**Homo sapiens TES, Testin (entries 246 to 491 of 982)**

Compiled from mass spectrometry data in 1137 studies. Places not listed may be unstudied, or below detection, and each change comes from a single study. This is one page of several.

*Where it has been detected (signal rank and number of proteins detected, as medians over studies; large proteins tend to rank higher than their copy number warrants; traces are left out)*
- MCF10A cells — #940 of 4500 (10 studies, middle half 840 to 1300)
- Ishikawa cells — #1000 of 5400 (2 studies, 950 to 1100)
- cholangiocytes — #1200 of 7500 (1 study)
- lung tumor — #970 of 4700 (5 studies, 860 to 1100)
- SNU-423 cells — #1200 of 6600 (1 study)
- nasal epithelium ALI culture (Homo sapiens with Severe acute respiratory syndrome coronavirus 2) — #940 of 4300 (1 study)
- neutrophils — #790 of 3100 (4 studies, 610 to 1800)
- thyroid gland — #910 of 4000 (3 studies, 820 to 1200)
- H292 cells — #590 of 1700 (1 study)
- synovial fibroblasts — #1100 of 6000 (1 study)
- Huh7 cells (Homo sapiens with SARS coronavirus) — #1200 of 6500 (1 study)
- ME-1 cells — #1100 of 5800 (1 study)
- embryo — #500 of 1200 (1 study)
- nasal epithelium ALI culture — #960 of 4300 (1 study)
- iPSC-derived astrocytes — #1200 of 6900 (2 studies, 1100 to 1400)
- bone marrow mesenchymal stem cells — #930 of 4000 (3 studies, 700 to 1200)
- bone marrow stromal cells — #780 of 2800 (2 studies, 470 to 1100)
- KG-1 cells — #1100 of 6000 (1 study)
- pericytes (Homo sapiens with Severe acute respiratory syndrome coronavirus 2) — #1200 of 6500 (1 study)
- articular chondrocytes — #1300 of 7200 (1 study)
- 786-O cells — #690 of 2200 (1 study)
- pancreatic neuroendocrine neoplasm — #1200 of 7000 (1 study)
- pericytes (Homo sapiens with Human immunodeficiency virus 1 with Severe acute respiratory syndrome coronavirus 2) — #1200 of 6500 (1 study)
- Huh7 cells (Homo sapiens with Severe acute respiratory syndrome coronavirus 2) — #1100 of 5900 (2 studies, 280 to 2000)
- PeTa cells — #910 of 3700 (1 study)
- Hs 578T cells — #1100 of 5600 (2 studies, 510 to 1700)
- epidermis — #710 of 2200 (2 studies, 580 to 840)
- cardiac endothelial cells — #1400 of 8400 (1 study)
- HEK293 cells — #1200 of 6000 (47 studies, middle half 870 to 1600)
- SD-1 cells — #1100 of 5700 (1 study)
- A431 cells — #1200 of 6200 (4 studies, 710 to 1700)
- enteroids — #1200 of 6300 (1 study)
- low-grade serous ovarian cancer cells — #880 of 3400 (1 study)
- Caco-2 cells — #1100 of 4900 (6 studies, 620 to 1500)
- KBM-7 cells — #1300 of 7500 (1 study)
- Burkitt lymphoma tumor — #1100 of 4900 (1 study)
- iPSC-derived myoblasts — #1200 of 5700 (1 study)
- organotypic epidermis — #1300 of 6700 (1 study)
- blood neutrophils — #910 of 3500 (10 studies, middle half 770 to 1400)
- Huh7 cells (Homo sapiens with MERS coronavirus) — #1300 of 6900 (1 study)
- prostate cancer cells — #1300 of 7100 (3 studies, 190 to 1900)
- gastric tumor stroma — #610 of 1500 (1 study)
- foreskin fibroblasts — #840 of 3000 (3 studies, 450 to 1600)
- NCI-H1650 cells — #900 of 3300 (1 study)
- HBEC3-KT cells — #1100 of 4600 (1 study)
- endothelial cells — #1000 of 4300 (1 study)
- podocytes — #810 of 2700 (2 studies, 530 to 1100)
- epithelium overlying fibroblastic foci — #790 of 2500 (1 study)
- OVSAHO cells — #1100 of 5000 (1 study)
- QBI-293 cells — #1300 of 7000 (1 study)
- limbal epithelial stem cells — #1000 of 4100 (1 study)
- RPE1 cells — #880 of 3000 (5 studies, 680 to 1800)
- HLE-B3 cells — #1100 of 4600 (1 study)
- MO3.13 cells — #780 of 2400 (2 studies, 520 to 1000)
- lymphoma cell lines — #1500 of 9100 (1 study)
- H1975 cells — #880 of 3000 (1 study)
- cultured cancer cells — #1500 of 8300 (1 study)
- KM12 cells — #1200 of 5500 (2 studies, 890 to 1500)
- WaGa cells (Homo sapiens with Merkel cell polyomavirus) — #1000 of 4200 (1 study)
- dermal lymphatic endothelial cells — #1100 of 4600 (1 study)
- cartilage chondrocytes — #900 of 3100 (1 study)
- MDA-MB-231-LM2 cells — #1200 of 5600 (1 study)
- intrahepatic cholangiocarcinoma cell lines — #840 of 2700 (1 study)
- SCC61 cells — #930 of 3300 (1 study)
- GP2d cells — #1300 of 6200 (1 study)
- skin organoid epidermis — #1400 of 7100 (1 study)
- A431/CCKBR cells — #980 of 3500 (1 study)
- LPS141 cells — #1500 of 8200 (1 study)
- monocytes (Homo sapiens with Zika virus) — #890 of 2800 (1 study)
- HPNE cells — #1200 of 4900 (1 study)
- Kasumi-1 cells — #1100 of 4500 (3 studies, 1000 to 1700)
- Calu-3 cells — #1500 of 7400 (2 studies, 860 to 2100)
- NCI-H660 cells — #1600 of 9500 (1 study)
- lung endothelial cells — #1600 of 8500 (1 study)
- PSN1 cells — #1600 of 8900 (1 study)
- colon goblet cells — #1400 of 6800 (1 study)
- HUVEC — #1400 of 6500 (5 studies, 860 to 3100)
- A549 cells — #1400 of 6300 (26 studies, middle half 1000 to 1700)
- THP-1 macrophages (Homo sapiens with Vaccinia virus) — #1500 of 7200 (1 study)
- lymphoblastoid cells — #1000 of 3600 (2 studies, 730 to 1300)
- K562 cells — #1400 of 6100 (21 studies, middle half 1000 to 2300)
- esophagus — #1200 of 4600 (4 studies, 710 to 1500)
- SaOS-2 cells — #1500 of 7000 (1 study)
- PANC-1 and stellate cell co-culture — #820 of 2200 (1 study)
- BEAS-2B cells — #1200 of 5100 (2 studies, 960 to 1500)
- skin tumor — #1400 of 6500 (1 study)
- ECRF24 cells — #1000 of 3300 (1 study)
- anterior lens capsule — #1300 of 5500 (1 study)
- liver spheroids — #1400 of 5900 (1 study)
- coronary artery endothelial cells — #1200 of 4800 (2 studies, 980 to 1500)
- kidney tubulointerstitium — #1500 of 6800 (1 study)
- Caki-1 cells — #930 of 2800 (2 studies, 810 to 1100)
- jejunal enterocytes — #1400 of 6200 (1 study)
- BT-20 cells — #1600 of 8100 (1 study)
- oral squamous cell carcinoma tissue — #730 of 1700 (1 study)
- JJN-3 cells — #1600 of 8400 (1 study)
- low-density neutrophils — #1000 of 3200 (1 study)
- HMy2.C1R cells — #1600 of 7700 (1 study)
- retina — #1200 of 4100 (2 studies, 1100 to 1200)
- midbrain organoids — #1400 of 6300 (1 study)
- placental villi (Homo sapiens with Zika virus) — #1000 of 3200 (1 study)
- SK-MEL-147 cells — #1600 of 8000 (1 study)
- THP-1 macrophages — #1300 of 4800 (7 studies, 1100 to 1800)
- AMO-1 cells — #1100 of 3900 (2 studies, 950 to 1300)
- HFF-1 cells (Homo sapiens with Monkeypox virus) — #1000 of 3000 (1 study)
- gastric tumor tissue immune cells — #740 of 1600 (1 study)
- monocyte-derived mature dendritic cells (Homo sapiens with Human alphaherpesvirus 2) — #1100 of 3900 (1 study)
- umbilical vein endothelial cells — #1400 of 5400 (5 studies, 1000 to 1400)
- endometrial organoids — #600 of 1100 (1 study)
- Flp-In T-REx 293 cells — #1700 of 8300 (1 study)
- JSQ-3 cells — #1100 of 3300 (1 study)
- HL-60 cells — #1400 of 5500 (4 studies, 770 to 3400)
- Mono-Mac-6 cells — #1400 of 6000 (1 study)
- NP/inner annulus fibrosus — #590 of 990 (1 study)
- olfactory neuroepithelial cells — #1000 of 2900 (1 study)
- pancreas — #1100 of 3600 (6 studies, 1000 to 2600)
- BJ fibroblasts — #950 of 2500 (1 study)
- T-REx-293 cells — #1600 of 7100 (2 studies, 1200 to 2000)
- A549 cells (Homo sapiens with Influenza B virus) — #1400 of 5300 (1 study)
- induced neurons — #1500 of 5900 (5 studies, 1400 to 2800)
- placental villi — #1100 of 3200 (1 study)
- exocrine pancreas — #1500 of 5800 (2 studies, 1300 to 1600)
- IMR-90 cells — #1700 of 7500 (1 study)
- intestinal epithelial cell monolayers — #1400 of 5500 (1 study)
- aortic smooth muscle cells — #1400 of 5300 (1 study)
- menstrual blood-derived mesenchymal stem cells — #680 of 1300 (1 study)
- mature monocyte-derived dendritic cells (Homo sapiens with human herpesvirus 2) — #1200 of 3800 (1 study)
- SK-OV-3 cells — #1300 of 4400 (4 studies, 580 to 2100)
- UMRC-2 cells — #940 of 2400 (1 study)
- CD34+ bone marrow cells — #1200 of 4100 (1 study)
- uterosacral ligament — #570 of 870 (1 study)
- monocyte-derived mature dendritic cells (Homo sapiens with Human alphaherpesvirus 1) — #1200 of 3900 (1 study)
- aortic endothelial cells — #1500 of 6100 (2 studies)
- THP-1 cells (Homo sapiens with Mycobacterium marinum) — #1100 of 3100 (1 study)
- MRC-5 cells — #1300 of 4700 (2 studies, 860 to 1800)
- AC16 cells (Homo sapiens with Severe acute respiratory syndrome coronavirus 2) — #1300 of 4400 (1 study)
- A549 cells (Homo sapiens with Severe acute respiratory syndrome coronavirus 2) — #1200 of 4100 (4 studies, 950 to 1800)
- acute myeloid leukemia cells — #1300 of 4300 (1 study)
- A375 cells — #1500 of 5800 (15 studies, middle half 1000 to 1900)
- monocyte-derived mature dendritic cells — #1200 of 3900 (1 study)
- RKO cells — #1600 of 7000 (5 studies, 940 to 3500)
- MDA-MB-468 cells — #1500 of 5600 (5 studies, 460 to 1900)
- tonsil — #1200 of 3600 (2 studies, 890 to 1500)
- embryoid bodies — #1700 of 7200 (1 study)
- tumor interstitial fluid — #940 of 2200 (1 study)
- lentoid bodies — #1800 of 8700 (1 study)
- peripheral blood leukemia cells — #1500 of 5600 (3 studies, 1300 to 2300)
- pancreatic tumor epithelium — #1100 of 3200 (1 study)
- nucleus pulposus — #580 of 830 (1 study)
- colon organoids — #1200 of 3300 (3 studies, 730 to 2200)
- SKM-1 cells — #1600 of 6000 (1 study)
- left atrium — #1500 of 5300 (1 study)
- epidermal keratinocytes — #1000 of 2600 (2 studies, 770 to 1300)
- iPSC-derived neurons — #1700 of 6800 (4 studies, 950 to 3100)
- bone marrow mesenchymal progenitor cells — #1200 of 3500 (1 study)
- A549 cells (Homo sapiens with Influenza A virus) — #1700 of 7100 (4 studies, 1100 to 2100)
- H1944 cells — #1100 of 2700 (1 study)
- LM3 cells — #1500 of 5300 (1 study)
- MM6 cells — #1600 of 5900 (1 study)
- fibroblastic foci — #1100 of 2700 (1 study)
- HEK293T cells — #1500 of 5400 (43 studies, middle half 1100 to 2200)
- A549-ACE2 cells (Homo sapiens with Severe acute respiratory syndrome coronavirus 2) — #1600 of 5700 (3 studies, 750 to 1900)
- A549 cells (Homo sapiens with Human adenovirus C serotype 5) — #1600 of 5600 (1 study)
- transplanted colon organoids — #1400 of 4700 (1 study)
- brain endothelial cells — #1900 of 8500 (1 study)
- 22Rv1 cells — #1500 of 5100 (8 studies, middle half 1000 to 1900)
- pancreatic stroma — #940 of 2000 (1 study)
- dermal fibroblasts — #1500 of 5300 (8 studies, middle half 1100 to 2000)
- SeAx cells — #1200 of 3500 (1 study)
- UM-UC-3 cells — #1400 of 4100 (2 studies, 960 to 1800)
- SQ20B cells — #1200 of 3200 (1 study)
- iPSC-derived podocytes — #1200 of 3400 (1 study)
- carotid artery — #990 of 2200 (1 study)
- pancreatic β-like cell spheroids — #1000 of 2400 (1 study)
- astrocytes (Homo sapiens with Severe acute respiratory syndrome coronavirus 2) — #1600 of 5600 (1 study)
- monocyte-derived macrophages — #1500 of 5000 (8 studies, middle half 1400 to 2200)
- chronic lymphocytic leukemia cells — #1300 of 3800 (3 studies, 940 to 1400)
- endometrium — #1400 of 4000 (1 study)
- pancreatic cancer cells — #1700 of 6300 (1 study)
- SK-N-BE(2) cells (Homo sapiens with Human alphaherpesvirus 3) — #1600 of 5600 (1 study)
- aortic valve — #1300 of 3800 (1 study)
- iPSC-derived endothelial cells — #1800 of 6700 (1 study)
- A549-ACE2 cells — #1600 of 5700 (3 studies, 870 to 1800)
- MOLM-13 cells — #1700 of 5800 (3 studies, 1600 to 1900)
- lung airway cells — #840 of 1500 (1 study)
- HFF-1 cells — #1500 of 4700 (4 studies, 630 to 2100)
- RERF-LC-KJ cells — #1300 of 3300 (1 study)
- breast tumor — #1400 of 4100 (7 studies, 1100 to 2200)
- oral squamous cell carcinoma — #1500 of 4600 (1 study)
- CaOV3 cells — #1600 of 5000 (1 study)
- mature monocyte-derived dendritic cells (Homo sapiens with human herpesvirus 1) — #1400 of 3800 (1 study)
- thyroid — #980 of 1900 (2 studies, 920 to 1000)
- sputum — #1100 of 2600 (1 study)
- skin — #1300 of 3600 (8 studies, middle half 1100 to 1600)
- dental pulp stem cells — #1500 of 4400 (1 study)
- amniotic fluid cells — #1100 of 2200 (2 studies, 800 to 1300)
- gingival crevicular fluid (Homo sapiens with microbial community) — #1100 of 2500 (1 study)
- bone marrow leukemic blasts — #1100 of 2200 (1 study)
- astrocytes — #1400 of 4000 (3 studies, 1000 to 2200)
- iPSC-derived dopaminergic neurons — #2100 of 8800 (1 study)
- pancreatic ductal adenocarcinoma cells — #880 of 1400 (1 study)
- VCaP cells — #1800 of 6300 (2 studies, 1800 to 1900)
- bone marrow — #1400 of 3800 (2 studies, 850 to 2000)
- 293T cells — #1700 of 5400 (2 studies, 1200 to 2300)
- THP-1 cells (Homo sapiens with Semliki Forest virus) — #1600 of 4900 (1 study)
- SK-N-BE(2) cells — #1800 of 5600 (1 study)
- proximal colon — #930 of 1600 (1 study)
- A549-ACE2 cells (Homo sapiens with Severe acute respiratory syndrome-related coronavirus) — #1800 of 5700 (1 study)
- distal colon — #940 of 1600 (1 study)
- NCM460 cells — #870 of 1300 (1 study)
- Patu-T cells — #1200 of 2800 (1 study)
- small airway — #1200 of 2600 (1 study)
- pancreatic tumor stroma — #1000 of 1900 (1 study)
- CCRF-CEM cells — #1400 of 3600 (1 study)
- astrocytes (Homo sapiens with Human immunodeficiency virus 1 with Severe acute respiratory syndrome coronavirus 2) — #1800 of 5600 (1 study)
- mature monocyte-derived dendritic cells — #1500 of 3800 (1 study)
- Huh7 cells (Homo sapiens with Dengue virus) — #1000 of 1800 (1 study)
- 3D bone model — #1400 of 3300 (1 study)
- lymph node — #1100 of 2000 (1 study)
- visceral adipose tissue — #1200 of 2500 (1 study)
- hepatocyte spheroids — #1500 of 3700 (1 study)
- terminal ileum — #950 of 1500 (1 study)
- LNCaP AI cells — #2000 of 6700 (1 study)
- THP-1 cells — #1800 of 5500 (12 studies, middle half 1600 to 1900)
- HT-1080 cells — #2000 of 6600 (4 studies, 1100 to 2800)
- epithelial cells — #1300 of 2900 (1 study)
- C3A cells — #1400 of 3400 (1 study)
- H1299 cells — #2100 of 7500 (2 studies, 1800 to 2500)
- kidney organoids — #1500 of 3800 (2 studies, 1400 to 1700)
- CuFi-5 cells — #1500 of 3700 (1 study)
- KG-1a cells — #1900 of 6000 (1 study)
- Huh7 xenograft tumor (Homo sapiens with Mus musculus) — #1600 of 4400 (1 study)
- pancreatic islets — #1700 of 4700 (3 studies, 1100 to 1800)
- skeletal muscle fibers — #1200 of 2400 (1 study)
- right atrium — #1800 of 5200 (2 studies, 1600 to 2000)
- SGBS preadipocytes — #1300 of 2600 (1 study)
- MDA-MB-435 cells — #1100 of 2000 (1 study)
- UT-7 cells — #1900 of 5900 (1 study)
- exocrine pancreas parenchyma — #1300 of 2500 (1 study)
- LP-1 cells — #2300 of 8100 (1 study)
- induced hepatocytes — #1900 of 5900 (1 study)
- LNCaP-abl cells — #1100 of 1900 (1 study)
- brainstem organoids — #1400 of 3000 (1 study)
- dermal microvascular endothelial cells — #2100 of 6700 (2 studies, 950 to 3200)
- PNT1A cells — #1900 of 5300 (1 study)
- blood — #1500 of 3400 (1 study)